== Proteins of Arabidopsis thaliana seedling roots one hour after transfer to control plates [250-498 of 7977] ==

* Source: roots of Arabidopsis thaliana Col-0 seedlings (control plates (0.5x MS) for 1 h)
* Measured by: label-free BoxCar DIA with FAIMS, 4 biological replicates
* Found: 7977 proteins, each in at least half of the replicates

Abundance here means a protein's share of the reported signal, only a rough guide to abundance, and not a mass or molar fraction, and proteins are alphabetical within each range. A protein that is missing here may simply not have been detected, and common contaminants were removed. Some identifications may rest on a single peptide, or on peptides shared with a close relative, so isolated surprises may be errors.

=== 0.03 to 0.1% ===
gene	protein
ABCG36	ABC transporter G family member 36
ACA8	Calcium-transporting ATPase 8, plasma membrane-type
ACCT2	Acetyl-CoA acetyltransferase 2
ACT7	Actin-7
ADK1	Adenylate kinase 4
ADK2	Adenosine kinase 2
AGAL3	Alpha-galactosidase 3
AHA2	ATPase 2, plasma membrane-type
AIM1	Peroxisomal fatty acid beta-oxidation multifunctional protein AIM1
AIR12	Auxin-induced in root cultures protein 12
ALDH2C4	Aldehyde dehydrogenase family 2 member C4
ALDH3H1	Aldehyde dehydrogenase family 3 member H1
ANN1	Annexin D1
APS3	ATP-sulfurylase 3, chloroplastic
ARF1	ADP-ribosylation factor 1
ASP2	Aspartate aminotransferase, cytoplasmic isozyme 1
ASP3	Aspartate aminotransferase 3, chloroplastic
ASP5	Aspartate aminotransferase, chloroplastic
At1g08110	Lactoylglutathione lyase
AT1G09740	Adenine nucleotide alpha hydrolases-like superfamily protein
AT1G10590	Nucleic acid-binding%2C OB-fold-like protein
At1g18980	Germin-like protein subfamily T member 2
At1g22440	Alcohol dehydrogenase-like 2
At1g23170	transmembrane protein (Protein of unknown function DUF2359%2C transmembrane)
At1g30700	Berberine bridge enzyme-like 8
AT1G45201.1	triacylglycerol lipase-like 1
At1g47640	seven transmembrane domain protein
At1g51060/At4g27230/RAT5	Probable histone H2A.1
At1g53240	Malate dehydrogenase 1, mitochondrial
At1g62640	Beta-ketoacyl-[acyl-carrier-protein] synthase III, chloroplastic
At2g21160	Translocon-associated protein subunit alpha
At2g21870	Probable ATP synthase 24 kDa subunit, mitochondrial
At2g30620	Histone H1.2
At2g31490	neuronal acetylcholine receptor subunit alpha-5
AT2G32520	alpha/beta-Hydrolases superfamily protein
AT2G34430.1	light-harvesting chlorophyll-protein complex II subunit B1
AT2G37970.1	SOUL heme-binding family protein
At3g02880	Probable inactive receptor kinase At3g02880
At3g03100	Probable NADH dehydrogenase [ubiquinone] 1 alpha subcomplex subunit 12
At3g03920	Putative H/ACA ribonucleoprotein complex subunit 1-like protein 1
At3g12260	NADH dehydrogenase [ubiquinone] 1 alpha subcomplex subunit 6
At3g12390	Nascent polypeptide-associated complex subunit alpha-like protein 1
At3g15980	Coatomer subunit beta'-3
At3g44330	M28 Zn-peptidase nicastrin
AT3G51330	Eukaryotic aspartyl protease family protein
AT3G52500.1	Eukaryotic aspartyl protease family protein
AT3G55410	2-oxoglutarate dehydrogenase%2C E1 component
At3g61260	Uncharacterized protein At3g61260
At3g62360	Carbohydrate-binding-like fold
At4g02580	NADH dehydrogenase [ubiquinone] flavoprotein 2, mitochondrial
AT4G16450.1	NADH-ubiquinone oxidoreductase
At4g20830	Berberine bridge enzyme-like 19
At4g22670	FAM10 family protein At4g22670
At4g31480	Coatomer subunit beta-1
At4g34450	Coatomer subunit gamma
AT4G38220	Peptidase M20/M25/M40 family protein
AT4G38920.2	vacuolar-type H[+]-ATPase C3
AT4G39150	DNAJ heat shock N-terminal domain-containing protein
At5g13450	ATP synthase subunit O, mitochondrial
At5g16590	Probable inactive receptor kinase At5g16590
At5g23830	MD-2-related lipid recognition domain-containing protein
AT5G25754	RNA polymerase I-associated factor PAF67
AT5G25780.1	eukaryotic translation initiation factor 3B-2
At5g27470	Serine--tRNA ligase, cytoplasmic
At5g42570	B-cell receptor-associated 31-like protein
At5g43580	Serine protease inhibitor%2C potato inhibitor I-type family protein
AT5G44020.1	HAD superfamily%2C subfamily IIIB acid phosphatase
ATP4	ATP synthase protein MI25
BCAT5	Branched-chain-amino-acid aminotransferase 5, chloroplastic
BFRUCT3	Acid beta-fructofuranosidase 3, vacuolar
BGLU15	Beta-glucosidase 15
BGLU22	Beta-glucosidase 22
BIP2	Heat shock 70 kDa protein BIP2
BXL7	Probable beta-D-xylosidase 7
CAD4	Cinnamyl alcohol dehydrogenase 4
CAND1	Cullin-associated NEDD8-dissociated protein 1
CARA	Carbamoyl phosphate synthase small chain, chloroplastic
CCOAOMT1	Caffeoyl-CoA O-methyltransferase 1
CCT1	T-complex protein 1 subunit alpha
CLB	Calcium-dependent lipid-binding protein
CML13	Probable calcium-binding protein CML13
CNX1	Calnexin homolog 1
COR47	Dehydrin COR47
CPN60B1	Chaperonin 60 subunit beta 1, chloroplastic
CRD	12S seed storage protein CRD
CYP98A3	Cytochrome P450 98A3
CYTB5-E	Cytochrome b5 isoform E
DHAR2	Glutathione S-transferase DHAR2
DHQS	3-dehydroquinate synthase, chloroplastic
DIM	Delta(24)-sterol reductase
DJ1A	Protein DJ-1 homolog A
DRP1A	Phragmoplastin DRP1A
EIF4A3	Eukaryotic initiation factor 4A-III homolog
EMB1467	NADH dehydrogenase [ubiquinone] iron-sulfur protein 1, mitochondrial
ERD14	Dehydrin ERD14
FBA3	Fructose-bisphosphate aldolase 3, chloroplastic
FKBP62	Peptidyl-prolyl cis-trans isomerase FKBP62
FLA9	Fasciclin-like arabinogalactan protein 9
FOLD2	Bifunctional protein FolD 2
FRO1	NADH dehydrogenase [ubiquinone] iron-sulfur protein 4, mitochondrial
FUM1	Fumarate hydratase 1, mitochondrial
GAD1	Glutamate decarboxylase 1
GDPDL4	Glycerophosphodiester phosphodiesterase GDPDL4
GLN1-2	Glutamine synthetase cytosolic isozyme 1-2
GLN2	Glutamine synthetase, chloroplastic/mitochondrial
GLPK	Glycerol kinase
GLX1	Lactoylglutathione lyase GLX1
GPX2	Probable glutathione peroxidase 2
GPX6	Probable phospholipid hydroperoxide glutathione peroxidase 6, mitochondrial
GRF10	14-3-3-like protein GF14 epsilon
GRF2	14-3-3-like protein GF14 omega
GRF8	14-3-3-like protein G-BOX factor 14 kappa
GSH1	Glutamate--cysteine ligase, chloroplastic
GSTF2	Glutathione S-transferase F2
GSTU1	Glutathione S-transferase U1
GSTU22	Glutathione S-transferase U22
GULLO2	L-gulonolactone oxidase 2
HOL1	Thiocyanate methyltransferase 1
HPR2	Glyoxylate/hydroxypyruvate reductase A HPR2
HSP90-5	Heat shock protein 90-5, chloroplastic
IDH1	Isocitrate dehydrogenase [NAD] regulatory subunit 1, mitochondrial
IDH6	Isocitrate dehydrogenase [NAD] catalytic subunit 6, mitochondrial
IGMT2	Indole glucosinolate O-methyltransferase 2
JAL22	Jacalin-related lectin 22
KAB1	Probable voltage-gated potassium channel subunit beta
KCR1	Very-long-chain 3-oxoacyl-CoA reductase 1
KPNB1	Importin subunit beta-1
LAP1	Leucine aminopeptidase 1
MDAR1	Monodehydroascorbate reductase 1, peroxisomal
METK4	S-adenosylmethionine synthase 4
MLP43	MLP-like protein 43
MOD1	Enoyl-[acyl-carrier-protein] reductase [NADH], chloroplastic
MPPbeta	Probable mitochondrial-processing peptidase subunit beta, mitochondrial
MVD2	Diphosphomevalonate decarboxylase MVD2, peroxisomal
NADP-ME1	NADP-dependent malic enzyme 1
NIR1	Ferredoxin--nitrite reductase, chloroplastic
NRS/ER	Bifunctional dTDP-4-dehydrorhamnose 3,5-epimerase/dTDP-4-dehydrorhamnose reductase
NTR2	Thioredoxin reductase 2
NUP155	Nuclear pore complex protein NUP155
OEP163	Outer envelope pore protein 16-3, chloroplastic/mitochondrial
OST48	Dolichyl-diphosphooligosaccharide--protein glycosyltransferase 48 kDa subunit
OXP1	5-oxoprolinase 1
P23-1	Co-chaperone protein p23-1
PAA1	Proteasome subunit alpha type-6-A
PAD1	Proteasome subunit alpha type-7-A
PAL2	Phenylalanine ammonia-lyase 2
PAL4	Phenylalanine ammonia-lyase 4
PATL1	Patellin-1
PBA1	Proteasome subunit beta type-6
PBB2	Proteasome subunit beta type-7-B
PCMP-E66	Putative pentatricopeptide repeat-containing protein At1g69350, mitochondrial
PDH2	Pyruvate dehydrogenase E1 component subunit beta-1, mitochondrial
PDIL1-1	Protein disulfide isomerase-like 1-1
PDIL1-4	Protein disulfide isomerase-like 1-4
PDIL2-1	Protein disulfide-isomerase like 2-1
PDIL2-3	Protein disulfide-isomerase 2-3
PER16	Peroxidase 16
PER21	Peroxidase 21
PER3	Peroxidase 3
PER45	Peroxidase 45
PFK7	ATP-dependent 6-phosphofructokinase 7
PFP-ALPHA2	Pyrophosphate--fructose 6-phosphate 1-phosphotransferase subunit alpha 2
PGI1	Glucose-6-phosphate isomerase 1, chloroplastic
PGIP1	Polygalacturonase inhibitor 1
PGIP2	Polygalacturonase inhibitor 2
PGL3	6-phosphogluconolactonase 3, chloroplastic
PHB2	Prohibitin-2, mitochondrial
PHB3	Prohibitin-3, mitochondrial
PIN1	Peptidyl-prolyl cis-trans isomerase Pin1
PIP1-3	Aquaporin PIP1-3
PIP2-4	Probable aquaporin PIP2-4
PIP2-7	Aquaporin PIP2-7
PKP1	Plastidial pyruvate kinase 1, chloroplastic
PLAT1	PLAT domain-containing protein 1
PLP1	Patatin-like protein 1
PME17	Probable pectinesterase/pectinesterase inhibitor 17
PME18	Pectinesterase/pectinesterase inhibitor 18
PP2AA1	Serine/threonine-protein phosphatase 2A 65 kDa regulatory subunit A alpha isoform
PPA6	Soluble inorganic pyrophosphatase 6, chloroplastic
PPC1	Phosphoenolpyruvate carboxylase 1
PRF1	Profilin-1
PRP8A	Pre-mRNA-processing-splicing factor 8A
PRXIIB	Peroxiredoxin-2B
PUMP1	Mitochondrial uncoupling protein 1
PYL1	Abscisic acid receptor PYL1
PYRE-F	Uridine 5'-monophosphate synthase
RABA4B	Ras-related protein RABA4b
RABA5A	Ras-related protein RABA5a
RABH1B	Ras-related protein RABH1b
RALF23/RALFL33	Rapid alkalinization factor 23
RD21B	Probable cysteine protease RD21B
RER4	Protein RETICULATA-RELATED 4, chloroplastic
RH37	DEAD-box ATP-dependent RNA helicase 37
RHM1	Trifunctional UDP-glucose 4,6-dehydratase/UDP-4-keto-6-deoxy-D-glucose 3,5-epimerase/UDP-4-keto-L-rhamnose-reductase RHM1
RIDA	Reactive Intermediate Deaminase A, chloroplastic
RPL11A/RPL11B	Large ribosomal subunit protein uL5z
RPL24B	Large ribosomal subunit protein eL24y
RPL27C	Large ribosomal subunit protein eL27x
RPL30C	Large ribosomal subunit protein eL30x
RPL32A	Large ribosomal subunit protein eL32z
RPL38A	Large ribosomal subunit protein eL38z/eL38y
RPN11	26S proteasome non-ATPase regulatory subunit 14 homolog
RPN1A	26S proteasome non-ATPase regulatory subunit 2 homolog A
RPN2B	26S proteasome non-ATPase regulatory subunit 1 homolog B
RPN9B	26S proteasome non-ATPase regulatory subunit 13 homolog B
RPP0C	Large ribosomal subunit protein uL10x
RPP2B	Large ribosomal subunit protein P2y
RPS11A	Small ribosomal subunit protein uS17z
RPS11B	Small ribosomal subunit protein uS17y
RPS11C	Small ribosomal subunit protein uS17x
RPS14A	Small ribosomal subunit protein uS11z
RPS15AA	Small ribosomal subunit protein uS8z/uS8w
RPS15D	Small ribosomal subunit protein uS19x
RPS23B	Small ribosomal subunit protein uS12y
RPS27A/RPS27B	Small ribosomal subunit protein eS27z
RPS28A	Small ribosomal subunit protein eS28z/eS28y
RPS5A	Small ribosomal subunit protein uS7z
RTNLB1	Reticulon-like protein B1
RTNLB3	Reticulon-like protein B3
SAM1	S-adenosylmethionine synthase 1
SBT1.4	Subtilisin-like protease SBT1.4
SBT4.12	Subtilisin-like protease SBT4.12
SCP2	Sterol carrier protein 2
SCPL49	Serine carboxypeptidase-like 49
SDH	Sorbitol dehydrogenase
SDH7A	Succinate dehydrogenase subunit 7A, mitochondrial
SEC13B	Protein transport protein SEC13 homolog B
SEC31B	Protein transport protein SEC31 homolog B
SHM2	Serine hydroxymethyltransferase 2, mitochondrial
SHM3	Serine hydroxymethyltransferase 3, chloroplastic
SIR	Assimilatory sulfite reductase (ferredoxin), chloroplastic
SKU5	Monocopper oxidase-like protein SKU5
SSL8	Protein STRICTOSIDINE SYNTHASE-LIKE 8
SYP71	Syntaxin-71
TIF3E1	Eukaryotic translation initiation factor 3 subunit E
TIP2-1	Aquaporin TIP2-1
TKL-2	Transketolase-2, chloroplastic
TMN12	Transmembrane 9 superfamily member 12
TPP2	Tripeptidyl-peptidase 2
TUBB5	Tubulin beta-5 chain
UBA2	Ubiquitin-activating enzyme E1 2
UBP6	Ubiquitin carboxyl-terminal hydrolase 6
UCRQ-1/UCRQ-2	Cytochrome b-c1 complex subunit 8-1, mitochondrial
UEV1D	Ubiquitin-conjugating enzyme E2 variant 1D
UGD3	UDP-glucose 6-dehydrogenase 3
UMK3	UMP-CMP kinase 3
VEP1	3-oxo-Delta(4,5)-steroid 5-beta-reductase
VLN2	Villin-2
XTH4	Xyloglucan endotransglucosylase/hydrolase protein 4